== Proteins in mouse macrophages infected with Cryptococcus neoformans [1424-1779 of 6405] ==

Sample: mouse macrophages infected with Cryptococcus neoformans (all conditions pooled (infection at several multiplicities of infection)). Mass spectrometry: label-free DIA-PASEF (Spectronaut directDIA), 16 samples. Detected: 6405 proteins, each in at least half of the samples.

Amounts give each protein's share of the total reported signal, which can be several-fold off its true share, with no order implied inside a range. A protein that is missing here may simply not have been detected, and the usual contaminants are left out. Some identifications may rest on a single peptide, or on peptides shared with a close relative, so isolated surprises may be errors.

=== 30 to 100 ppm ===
Aaas (Aladin) [P58742]; Aarsd1 (Alanyl-tRNA editing protein Aarsd1) [Q3THG9]; Abcb6 (ATP-binding cassette sub-family B member 6) [Q9DC29]; Abhd12 (Lysophosphatidylserine lipase ABHD12) [Q99LR1]; Abi1 (Abl interactor 1) [Q8CBW3]; Abr (Active breakpoint cluster region-related protein) [Q5SSL4]; Abt1 (Activator of basal transcription 1) [Q9QYL7]; Acads (Short-chain specific acyl-CoA dehydrogenase, mitochondrial) [Q07417]; Actg1 (Actin, cytoplasmic 2) [P63260].
Actn1 (Alpha-actinin-1) [Q7TPR4]; Adgre1 (Adhesion G protein-coupled receptor E1) [Q61549]; Ahcyl2 (Putative adenosylhomocysteinase 3) [Q68FL4]; Aimp2 (Aminoacyl tRNA synthase complex-interacting multifunctional protein 2) [Q8R010]; Aip (AH receptor-interacting protein) [O08915]; Ak6 (Adenylate kinase isoenzyme 6) [Q8VCP8]; Akr1b8 (Aldose reductase-related protein 2) [P45377]; Alcam (CD166 antigen) [Q61490]; Aldh3b1 (Aldehyde dehydrogenase family 3 member B1) [Q80VQ0].
Alyref (THO complex subunit 4) [O08583]; Ap3m2 (AP-3 complex subunit mu-2) [Q8R2R9]; Apbb1ip (Amyloid beta A4 precursor protein-binding family B member 1-interacting protein) [Q8R5A3]; Aqr (RNA helicase aquarius) [Q8CFQ3]; Arhgap45 (Rho GTPase-activating protein 45) [Q3TBD2]; Arhgdib (Rho GDP-dissociation inhibitor 2) [Q61599]; Arhgef1 (Rho guanine nucleotide exchange factor 1) [Q61210]; Arl6ip5 (PRA1 family protein 3) [Q8R5J9]; Atg7 (Ubiquitin-like modifier-activating enzyme ATG7) [Q9D906].
Atox1 (Copper transport protein ATOX1) [O08997]; Atp5mk (ATP synthase F(0) complex subunit k, mitochondrial) [Q78IK2]; Atp6v1e1 (V-type proton ATPase subunit E 1) [P50518]; Bckdha (2-oxoisovalerate dehydrogenase subunit alpha, mitochondrial) [P50136]; Bckdhb (2-oxoisovalerate dehydrogenase subunit beta, mitochondrial) [Q6P3A8]; Bsg (Basigin) [P18572]; Btk (Tyrosine-protein kinase BTK) [P35991]; Bud31 (Protein BUD31 homolog) [Q6PGH1]; Bzw1 (eIF5-mimic protein 2) [Q9CQC6].
C3 (Complement C3) [P01027]; Camk1 (Calcium/calmodulin-dependent protein kinase type 1) [Q91YS8]; Ccar1 (Cell division cycle and apoptosis regulator protein 1) [Q8CH18]; Ccar2 (Cell cycle and apoptosis regulator protein 2) [Q8VDP4]; Ccdc93 (Coiled-coil domain-containing protein 93) [Q7TQK5]; Cd2ap (CD2-associated protein) [Q9JLQ0]; Cdk2 (Cyclin-dependent kinase 2) [P97377]; Cdk9 (Cyclin-dependent kinase 9) [Q99J95]; Chchd3 (MICOS complex subunit Mic19) [Q9CRB9].
Chchd4 (Mitochondrial intermembrane space import and assembly protein 40) [Q8VEA4]; Chmp3 (Charged multivesicular body protein 3) [Q9CQ10]; Ciao1 (Probable cytosolic iron-sulfur protein assembly protein CIAO1) [Q99KN2]; Clip1 (CAP-Gly domain-containing linker protein 1) [Q922J3]; Clptm1 (Putative lipid scramblase CLPTM1) [Q8VBZ3]; Cmas (N-acylneuraminate cytidylyltransferase) [Q99KK2]; CNA00470 (Fructose-1,6-bisphosphatase) [Q5KQ48] from Cryptococcus neoformans; CNA00910 (Chaperone, putative) [Q5KQ06] from Cryptococcus neoformans; CNA04460 (Expressed protein) [Q5KP24] from Cryptococcus neoformans.
CNA06950 (Electron carrier, putative) [Q5KNC7] from Cryptococcus neoformans; CNA07960 (40S ribosomal protein S30) [Q5KN27] from Cryptococcus neoformans; CNB02360 (Ribosomal L10 protein, putative) [Q5KMA6] from Cryptococcus neoformans; CNB04990 (Peptide-methionine (R)-S-oxide reductase) [Q5KLK0] from Cryptococcus neoformans; CNC04200 (Thioredoxin) [Q5KK55] from Cryptococcus neoformans; CNC06100 (Ribosomal protein S19, putative) [Q5KJL6] from Cryptococcus neoformans; CNC06260 (Zinc-binding dehydrogenase, putative) [Q5KJK1] from Cryptococcus neoformans; CND03060 (Ribosomal chaperone, putative) [Q5KIG4] from Cryptococcus neoformans; CNE02120 (Sugar phosphate phosphatase) [Q5KGW3] from Cryptococcus neoformans.
CNE02160 (Uncharacterized protein) [Q5KGW0] from Cryptococcus neoformans; CNE03330 (Ribonucleoside-diphosphate reductase) [Q5KGK1] from Cryptococcus neoformans; CNF00650 (Pyruvate carboxylase) [Q5KFT2] from Cryptococcus neoformans; CNG02220 (Phosphoglycerate kinase) [Q5KE00] from Cryptococcus neoformans; CNG02740 (40S ribosomal protein S27) [Q5KDU6] from Cryptococcus neoformans; CNG03720 (40S ribosomal protein S8) [Q5KDJ7] from Cryptococcus neoformans; CNI01120 (40S ribosomal protein S7) [Q5KBW6] from Cryptococcus neoformans; CNJ00410 (Serine hydroxymethyltransferase) [Q5KAU8] from Cryptococcus neoformans; CNJ00950 (Pyruvate decarboxylase, putative) [Q5KAP7] from Cryptococcus neoformans.
CNK02310 (5-methyltetrahydropteroyltriglutamate--homocysteine S-methyltransferase) [Q5K9D7] from Cryptococcus neoformans; CNK03230 (40s ribosomal protein s5-1, putative) [Q5K947] from Cryptococcus neoformans; CNM01180 (Hyaluronan/mRNA-binding protein domain-containing protein) [Q5K7V2] from Cryptococcus neoformans; CNM02070 (Heat shock protein, putative) [Q5K7L0] from Cryptococcus neoformans; CNN01720 (60s ribosomal protein l17, putative) [Q5K6Z0] from Cryptococcus neoformans; Copz1 (Coatomer subunit zeta-1) [P61924]; Coro7 (Coronin-7) [Q9D2V7]; Cpsf2 (Cleavage and polyadenylation specificity factor subunit 2) [O35218]; Csnk2a2 (Casein kinase II subunit alpha') [O54833].
Ctbp1 (C-terminal-binding protein 1) [O88712]; Ctbp2 (C-terminal-binding protein 2) [P56546]; Cth (Cystathionine gamma-lyase) [Q8VCN5]; Ctse (Cathepsin E) [P70269]; Cul4b (Cullin-4B) [A2A432]; Dars2 (Aspartate--tRNA ligase, mitochondrial) [Q8BIP0]; Dcaf13 (DDB1- and CUL4-associated factor 13) [Q6PAC3]; Dcaf8 (DDB1- and CUL4-associated factor 8) [Q8N7N5]; Ddt (D-dopachrome decarboxylase) [O35215].
Ddx20 (Probable ATP-dependent RNA helicase DDX20) [Q9JJY4]; Decr1 (2,4-dienoyl-CoA reductase [(3E)-enoyl-CoA-producing], mitochondrial) [Q9CQ62]; Denr (Density-regulated protein) [Q9CQJ6]; Dglucy (D-glutamate cyclase, mitochondrial) [Q8BH86]; Dhrs4 (Dehydrogenase/reductase SDR family member 4) [Q99LB2]; Dhx36 (ATP-dependent DNA/RNA helicase DHX36) [Q8VHK9]; Dlst (Dihydrolipoyllysine-residue succinyltransferase component of 2-oxoglutarate dehydrogenase complex, mitochondrial) [Q9D2G2]; Dnajc11 (DnaJ homolog subfamily C member 11) [Q5U458]; Dnajc2 (DnaJ homolog subfamily C member 2) [P54103].
Dnajc8 (DnaJ homolog subfamily C member 8) [Q6NZB0]; Dpf2 (Zinc finger protein ubi-d4) [Q61103]; Dpp3 (Dipeptidyl peptidase 3) [Q99KK7]; Dpy30 (Protein dpy-30 homolog) [Q99LT0]; Dscaml1 (Cell adhesion molecule DSCAML1) [Q4VA61]; Dusp3 (Dual specificity protein phosphatase 3) [Q9D7X3]; Dynll1 (Dynein light chain 1, cytoplasmic) [P63168]; Dynlrb1 (Dynein light chain roadblock-type 1) [P62627]; Echdc1 (Ethylmalonyl-CoA decarboxylase) [Q9D9V3].
Eci1 (Enoyl-CoA delta isomerase 1, mitochondrial) [P42125]; Edc4 (Enhancer of mRNA-decapping protein 4) [Q3UJB9]; Efl1 (Elongation factor-like GTPase 1) [Q8C0D5]; Ehd4 (EH domain-containing protein 4) [Q9EQP2]; Eif2b1 (Translation initiation factor eIF2B subunit alpha) [Q99LC8]; Eif3k (Eukaryotic translation initiation factor 3 subunit K) [Q9DBZ5]; Eif4b (Eukaryotic translation initiation factor 4B) [Q8BGD9]; Elac2 (Zinc phosphodiesterase ELAC protein 2) [Q80Y81]; Elob (Elongin-B) [P62869].
Elp1 (Elongator complex protein 1) [Q7TT37]; Emc2 (ER membrane protein complex subunit 2) [Q9CRD2]; Eml2 (Echinoderm microtubule-associated protein-like 2) [Q7TNG5]; Eml4 (Echinoderm microtubule-associated protein-like 4) [Q3UMY5]; Endog (Endonuclease G, mitochondrial) [O08600]; Eno3 (Beta-enolase) [P21550]; Enoph1 (Enolase-phosphatase E1) [Q8BGB7]; Epb41l2 (Band 4.1-like protein 2) [O70318]; Ethe1 (Persulfide dioxygenase ETHE1, mitochondrial) [Q9DCM0].
Exosc2 (Exosome complex component RRP4) [Q8VBV3]; Exosc6 (Exosome complex component MTR3) [Q8BTW3]; Exosc8 (Exosome complex component RRP43) [Q9D753]; Fmnl1 (Formin-like protein 1) [Q9JL26]; Frg1 (Protein FRG1) [P97376]; Galm (Galactose mutarotase) [Q8K157]; Gclm (Glutamate--cysteine ligase regulatory subunit) [O09172]; Gla (Alpha-galactosidase A) [P51569]; Gmds (GDP-mannose 4,6 dehydratase) [Q8K0C9].
Gmfb (Glia maturation factor beta) [Q9CQI3]; Gmppb (Mannose-1-phosphate guanylyltransferase catalytic subunit beta) [Q8BTZ7]; Gphn (Gephyrin) [Q8BUV3]; Gpx4 (Phospholipid hydroperoxide glutathione peroxidase GPX4) [O70325]; Gsdmd (Gasdermin-D) [Q9D8T2]; Gsk3b (Glycogen synthase kinase-3 beta) [Q9WV60]; Gys1 (Glycogen [starch] synthase, muscle) [Q9Z1E4]; H2-K1 (H-2 class I histocompatibility antigen, K-D alpha chain) [P01902]; Heatr3 (HEAT repeat-containing protein 3) [Q8BQM4].
Hells (Lymphocyte-specific helicase) [Q60848]; Hgs (Hepatocyte growth factor-regulated tyrosine kinase substrate) [Q99LI8]; Hmga1 (High mobility group protein HMG-I/HMG-Y) [P17095]; Hmgb3 (High mobility group protein B3) [O54879]; Hnrnpa0 (Heterogeneous nuclear ribonucleoprotein A0) [Q9CX86]; Hnrnph2 (Heterogeneous nuclear ribonucleoprotein H2) [P70333]; Hnrnpul1 (Heterogeneous nuclear ribonucleoprotein U-like protein 1) [Q8VDM6]; Hpgds (Hematopoietic prostaglandin D synthase) [Q9JHF7]; Hsbp1 (Heat shock factor-binding protein 1) [Q9CQZ1].
Huwe1 (E3 ubiquitin-protein ligase HUWE1) [Q7TMY8]; Ik (Protein Red) [Q9Z1M8]; Ikzf1 (DNA-binding protein Ikaros) [Q03267]; Ilkap (Integrin-linked kinase-associated serine/threonine phosphatase 2C) [Q8R0F6]; Imp4 (U3 small nucleolar ribonucleoprotein protein IMP4) [Q8VHZ7]; Impa2 (Inositol monophosphatase 2) [Q91UZ5]; Inppl1 (Phosphatidylinositol 3,4,5-trisphosphate 5-phosphatase 2) [Q6P549]; Ipo9 (Importin-9) [Q91YE6]; Irf2bp2 (Interferon regulatory factor 2-binding protein 2) [E9Q1P8].
Itga4 (Integrin alpha-4) [Q00651]; Itgam (Integrin alpha-M) [P05555]; Kgd4 (Alpha-ketoglutarate dehydrogenase component 4) [Q9CQX8]; Krr1 (KRR1 small subunit processome component homolog) [Q8BGA5]; Lamtor1 (Ragulator complex protein LAMTOR1) [Q9CQ22]; Lancl1 (Glutathione S-transferase LANCL1) [O89112]; Larp7 (La-related protein 7) [Q05CL8]; Lbr (Delta(14)-sterol reductase LBR) [Q3U9G9]; Lmnb2 (Lamin-B2) [P21619].
Lsg1 (Large subunit GTPase 1 homolog) [Q3UM18]; Lsm12 (Protein LSM12) [Q9D0R8]; Lss (Lanosterol synthase) [Q8BLN5]; Ltv1 (Protein LTV1 homolog) [Q6NSQ7]; Ly6e (Lymphocyte antigen 6E) [Q64253]; Ly86 (Lymphocyte antigen 86) [O88188]; Lyar (Cell growth-regulating nucleolar protein) [Q08288]; Macf1 (Microtubule-actin cross-linking factor 1, isoforms 1/2/3/4) [Q9QXZ0]; Mad2l1 (Mitotic spindle assembly checkpoint protein MAD2A) [Q9Z1B5].
Mak16 (Protein MAK16 homolog) [Q8BGS0]; Map2k1 (Dual specificity mitogen-activated protein kinase kinase 1) [P31938]; Map7d1 (MAP7 domain-containing protein 1) [A2AJI0]; Mapk14 (Mitogen-activated protein kinase 14) [P47811]; Mccc1 (Methylcrotonoyl-CoA carboxylase subunit alpha, mitochondrial) [Q99MR8]; Mef2c (Myocyte-specific enhancer factor 2C) [Q8CFN5]; Mmtag2 (Multiple myeloma tumor-associated protein 2 homolog) [Q99LX5]; Mrpl1 (Large ribosomal subunit protein uL1m) [Q99N96]; Mrpl13 (Large ribosomal subunit protein uL13m) [Q9D1P0].
Mrpl38 (Large ribosomal subunit protein mL38) [Q8K2M0]; Mrpl41 (Large ribosomal subunit protein mL41) [Q9CQN7]; Mrpl44 (Large ribosomal subunit protein mL44) [Q9CY73]; Mrpl50 (Large ribosomal subunit protein mL50) [Q8VDT9]; Mrpl53 (Large ribosomal subunit protein mL53) [Q9D1H8]; Mrps17 (Small ribosomal subunit protein uS17m) [Q9CQE3]; Mrps30 (Large ribosomal subunit protein mL65) [Q9D0G0]; Mrps33 (Small ribosomal subunit protein mS33) [Q9D2R8]; Mrps9 (Small ribosomal subunit protein uS9m) [Q9D7N3].
Msto1 (Protein misato homolog 1) [Q2YDW2]; Mta1 (Metastasis-associated protein MTA1) [Q8K4B0]; Mtpn (Myotrophin) [P62774]; Mvd (Diphosphomevalonate decarboxylase) [Q99JF5]; Myo1c (Unconventional myosin-Ic) [Q9WTI7]; Myo1f (Unconventional myosin-If) [P70248]; Myo1g (Unconventional myosin-Ig) [Q5SUA5]; Nagk (N-acetyl-D-glucosamine kinase) [Q9QZ08]; Ncapd2 (Condensin complex subunit 1) [Q8K2Z4].
Ncbp1 (Nuclear cap-binding protein subunit 1) [Q3UYV9]; Ndc1 (Nucleoporin NDC1) [Q8VCB1]; Ndufa1 (NADH dehydrogenase [ubiquinone] 1 alpha subcomplex subunit 1) [O35683]; Ndufa7 (NADH dehydrogenase [ubiquinone] 1 alpha subcomplex subunit 7) [Q9Z1P6]; Ndufb8 (NADH dehydrogenase [ubiquinone] 1 beta subcomplex subunit 8, mitochondrial) [Q9D6J5]; Ndufs2 (NADH dehydrogenase [ubiquinone] iron-sulfur protein 2, mitochondrial) [Q91WD5]; Nif3l1 (NIF3-like protein 1) [Q9EQ80]; Nomo1 (BOS complex subunit NOMO1) [Q6GQT9]; Nop14 (Nucleolar protein 14) [Q8R3N1].
Nploc4 (Nuclear protein localization protein 4 homolog) [P60670]; Nsun5 (28S rRNA (cytosine-C(5))-methyltransferase) [Q8K4F6]; Nudcd2 (NudC domain-containing protein 2) [Q9CQ48]; Nup155 (Nuclear pore complex protein Nup155) [Q99P88]; Nup210 (Nuclear pore membrane glycoprotein 210) [Q9QY81]; Nup54 (Nuclear pore complex protein Nup54) [Q8BTS4]; Nup85 (Nuclear pore complex protein Nup85) [Q8R480]; Pacsin2 (Protein kinase C and casein kinase substrate in neurons protein 2) [Q9WVE8]; Paf1 (RNA polymerase II-associated factor 1 homolog) [Q8K2T8].
Pcca (Propionyl-CoA carboxylase alpha chain, mitochondrial) [Q91ZA3]; Pccb (Propionyl-CoA carboxylase beta chain, mitochondrial) [Q99MN9]; Pcyt2 (Ethanolamine-phosphate cytidylyltransferase) [Q922E4]; Pdcd2 (Programmed cell death protein 2) [P46718]; Pdcd5 (Programmed cell death protein 5) [P56812]; Pde12 (2',5'-phosphodiesterase 12) [Q3TIU4]; Pdha1 (Pyruvate dehydrogenase E1 component subunit alpha, somatic form, mitochondrial) [P35486]; Pds5a (Sister chromatid cohesion protein PDS5 homolog A) [Q6A026]; Pex14 (Peroxisomal membrane protein PEX14) [Q9R0A0].
Pgm2 (Phosphopentomutase) [Q7TSV4]; Pik3ap1 (Phosphoinositide 3-kinase adapter protein 1) [Q9EQ32]; Plch1 (1-phosphatidylinositol 4,5-bisphosphate phosphodiesterase eta-1) [Q4KWH5]; Pld3 (5'-3' exonuclease PLD3) [O35405]; Pnkp (Bifunctional polynucleotide phosphatase/kinase) [Q9JLV6]; Pola1 (DNA polymerase alpha catalytic subunit) [P33609]; Pold1 (DNA polymerase delta catalytic subunit) [P52431]; Polr1c (DNA-directed RNA polymerases I and III subunit RPAC1) [P52432]; Polr1g (DNA-directed RNA polymerase I subunit RPA34) [Q76KJ5].
Pom121 (Nuclear envelope pore membrane protein POM 121) [Q8K3Z9]; Ppp3ca (Protein phosphatase 3 catalytic subunit alpha) [P63328]; Ppp6r3 (Serine/threonine-protein phosphatase 6 regulatory subunit 3) [Q922D4]; Prkacb (cAMP-dependent protein kinase catalytic subunit beta) [P68181]; Prkar1a (cAMP-dependent protein kinase type I-alpha regulatory subunit) [Q9DBC7]; Prpf31 (U4/U6 small nuclear ribonucleoprotein Prp31) [Q8CCF0]; Prpf40a (Pre-mRNA-processing factor 40 homolog A) [Q9R1C7]; Psmb2 (Proteasome subunit beta type-2) [Q9R1P3]; Pspc1 (Paraspeckle component 1) [Q8R326].
Ptcd3 (Small ribosomal subunit protein mS39) [Q14C51]; Ptpn1 (Tyrosine-protein phosphatase non-receptor type 1) [P35821]; Pura (Transcriptional activator protein Pur-alpha) [P42669]; Pwp1 (Periodic tryptophan protein 1 homolog) [Q99LL5]; Q6PIU9 (Uncharacterized protein FLJ45252 homolog); Rab21 (Ras-related protein Rab-21) [P35282]; Rab3gap2 (Rab3 GTPase-activating protein non-catalytic subunit) [Q8BMG7]; Rab9a (Ras-related protein Rab-9A) [Q9R0M6]; Rala (Ras-related protein Ral-A) [P63321].
Rap1b (Ras-related protein Rap-1b) [Q99JI6]; Rbm25 (RNA-binding protein 25) [B2RY56]; Rbm28 (RNA-binding protein 28) [Q8CGC6]; Rbx1 (E3 ubiquitin-protein ligase RBX1) [P62878]; Rdh11 (Retinol dehydrogenase 11) [Q9QYF1]; Rfc1 (Replication factor C subunit 1) [P35601]; Rftn1 (Raftlin) [Q6A0D4]; Rida (2-iminobutanoate/2-iminopropanoate deaminase) [P52760]; Ripk1 (Receptor-interacting serine/threonine-protein kinase 1) [Q60855].
Rnf126 (E3 ubiquitin-protein ligase RNF126) [Q91YL2]; Rnmt (mRNA cap guanine-N(7) methyltransferase) [Q9D0L8]; Rnps1 (RNA-binding protein with serine-rich domain 1) [Q99M28]; Rrp9 (U3 small nucleolar RNA-interacting protein 2) [Q91WM3]; Rsrc2 (Arginine/serine-rich coiled-coil protein 2) [A2RTL5]; Rtf1 (RNA polymerase-associated protein RTF1 homolog) [A2AQ19]; Rufy1 (RUN and FYVE domain-containing protein 1) [Q8BIJ7]; Sdad1 (Protein SDA1 homolog) [Q80UZ2]; Septin11 (Septin-11) [Q8C1B7].
Sh3gl1 (Endophilin-A2) [Q62419]; Shtn1 (Shootin-1) [Q8K2Q9]; Skap2 (Src kinase-associated phosphoprotein 2) [Q3UND0]; Skic8 (Superkiller complex protein 8) [Q9ERF3]; Slc25a1 (Tricarboxylate transport protein, mitochondrial) [Q8JZU2]; Slx9 (Ribosome biogenesis protein SLX9 homolog) [P58468]; Smarca4 (SWI/SNF-related matrix-associated actin-dependent regulator of chromatin subfamily A member 4) [Q3TKT4]; Smarcc1 (SWI/SNF complex subunit SMARCC1) [P97496]; Smu1 (WD40 repeat-containing protein SMU1) [Q3UKJ7].
Snrnp40 (U5 small nuclear ribonucleoprotein 40 kDa protein) [Q6PE01]; Snrpb2 (U2 small nuclear ribonucleoprotein B'') [Q9CQI7]; Snx27 (Sorting nexin-27) [Q3UHD6]; Snx9 (Sorting nexin-9) [Q91VH2]; Sod2 (Superoxide dismutase [Mn], mitochondrial) [P09671]; Son (Protein SON) [Q9QX47]; Srp68 (Signal recognition particle subunit SRP68) [Q8BMA6]; Srpra (Signal recognition particle receptor subunit alpha) [Q9DBG7]; Srprb (Signal recognition particle receptor subunit beta) [P47758].
Srsf5 (Serine/arginine-rich splicing factor 5) [O35326]; Ssu72 (RNA polymerase II subunit A C-terminal domain phosphatase SSU72) [Q9CY97]; Stam2 (Signal transducing adapter molecule 2) [O88811]; Stk4 (Serine/threonine-protein kinase 4) [Q9JI11]; Stub1 (E3 ubiquitin-protein ligase CHIP) [Q9WUD1]; Sub1 (Activated RNA polymerase II transcriptional coactivator p15) [P11031]; Sugt1 (Protein SGT1 homolog) [Q9CX34]; Swap70 (Switch-associated protein 70) [Q6A028]; Tbrg4 (FAST kinase domain-containing protein 4) [Q91YM4].
Thoc1 (THO complex subunit 1) [Q8R3N6]; Thyn1 (Thymocyte nuclear protein 1) [Q91YJ3]; Timm13 (Mitochondrial import inner membrane translocase subunit Tim13) [P62075]; Timm44 (Mitochondrial import inner membrane translocase subunit TIM44) [O35857]; Tlr13 (Toll-like receptor 13) [Q6R5N8]; Tmed4 (Transmembrane emp24 domain-containing protein 4) [Q8R1V4]; Tmem70 (Transmembrane protein 70, mitochondrial) [Q921N7]; Tmsb10 (Thymosin beta-10) [Q6ZWY8]; Tomm40 (Mitochondrial import receptor subunit TOM40 homolog) [Q9QYA2].
Tra2a (Transformer-2 protein homolog alpha) [Q6PFR5]; Trio (Triple functional domain protein) [Q0KL02]; Trmt1 (tRNA (guanine(26)-N(2))-dimethyltransferase) [Q3TX08]; Tsn (Translin) [Q62348]; Tubgcp2 (Gamma-tubulin complex component 2) [Q921G8]; Ube2e3/Ube2e2 (Ubiquitin-conjugating enzyme E2 E3) [P52483]; Ube2g2 (Ubiquitin-conjugating enzyme E2 G2) [P60605]; Ube2v2 (Ubiquitin-conjugating enzyme E2 variant 2) [Q9D2M8]; Ubr4 (E3 ubiquitin-protein ligase UBR4) [A2AN08].
Ufc1 (Ubiquitin-fold modifier-conjugating enzyme 1) [Q9CR09]; Ufl1 (E3 UFM1-protein ligase 1) [Q8CCJ3]; Uqcrq (Cytochrome b-c1 complex subunit 8) [Q9CQ69]; Urod (Uroporphyrinogen decarboxylase) [P70697]; Usp15 (Ubiquitin carboxyl-terminal hydrolase 15) [Q8R5H1]; Usp38 (Ubiquitin carboxyl-terminal hydrolase 38) [Q8BW70]; Usp39 (Ubiquitin carboxyl-terminal hydrolase 39) [Q3TIX9]; Utp14a (U3 small nucleolar RNA-associated protein 14 homolog A) [Q640M1]; Vac14 (Protein VAC14 homolog) [Q80WQ2].
Vapa (Vesicle-associated membrane protein-associated protein A) [Q9WV55]; Vkorc1l1 (Vitamin K epoxide reductase complex subunit 1-like protein 1) [Q6TEK5]; Vma21 (Vacuolar ATPase assembly integral membrane protein Vma21) [Q78T54]; Vps16 (Vacuolar protein sorting-associated protein 16 homolog) [Q920Q4]; Vps25 (Vacuolar protein-sorting-associated protein 25) [Q9CQ80]; Vps33a (Vacuolar protein sorting-associated protein 33A) [Q9D2N9]; Was (Actin nucleation-promoting factor WAS) [P70315]; Wdhd1 (WD repeat and HMG-box DNA-binding protein 1) [P59328]; Wdr26 (WD repeat-containing protein 26) [Q8C6G8].
Wdr46 (WD repeat-containing protein 46) [Q9Z0H1]; Wdr6 (tRNA (34-2'-O)-methyltransferase regulator WDR6) [Q99ME2]; Wdr74 (WD repeat-containing protein 74) [Q8VCG3]; Wdr91 (WD repeat-containing protein 91) [Q7TMQ7]; Wnk1 (Serine/threonine-protein kinase WNK1) [P83741]; Xpo5 (Exportin-5) [Q924C1]; Xpot (Exportin-T) [Q9CRT8]; Yars2 (Tyrosine--tRNA ligase, mitochondrial) [Q8BYL4]; Zbtb8os (Protein archease) [Q505B7].
Zeb2 (Zinc finger E-box-binding homeobox 2) [Q9R0G7]; Znf593 (Zinc finger protein 593) [Q9DB42]; Znf622 (Cytoplasmic 60S subunit biogenesis factor ZNF622) [Q91VY9]; Zpr1 (Zinc finger protein ZPR1) [Q62384]; Zranb2 (Zinc finger Ran-binding domain-containing protein 2) [Q9R020].